Candida albicans ERG5 – C-22 sterol desaturase ERG5

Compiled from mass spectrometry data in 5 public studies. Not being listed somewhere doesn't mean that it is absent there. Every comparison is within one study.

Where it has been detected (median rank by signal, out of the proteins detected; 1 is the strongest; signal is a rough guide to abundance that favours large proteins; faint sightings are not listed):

  cultured cells — no. 530 of 3600 (3 studies, 510 to 1300)
  bone marrow-derived macrophages (Mus musculus with Candida albicans) — no. 1800 of 9300 (1 study)

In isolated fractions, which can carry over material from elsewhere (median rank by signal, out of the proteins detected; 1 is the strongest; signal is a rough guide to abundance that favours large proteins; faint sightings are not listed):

  cultured cells, mitochondria — no. 130 of 2000 (1 study)